## Chlorocebus sabaeus HEXIM P-TEFb complex subunit 1 (HEXIM1) [A0A0D9SCE2]

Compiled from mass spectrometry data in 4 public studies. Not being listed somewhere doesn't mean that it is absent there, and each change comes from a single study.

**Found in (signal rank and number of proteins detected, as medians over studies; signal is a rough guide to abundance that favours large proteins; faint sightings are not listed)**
* COS-7 cells	rank 1800 of 7900 (1 study)
* Vero E6 cells (Chlorocebus sabaeus with Severe acute respiratory syndrome coronavirus 2)	rank 1800 of 4400 (3 studies, 1100 to 3400)
* Vero E6 cells	rank 2700 of 5100 (2 studies, 1700 to 3800)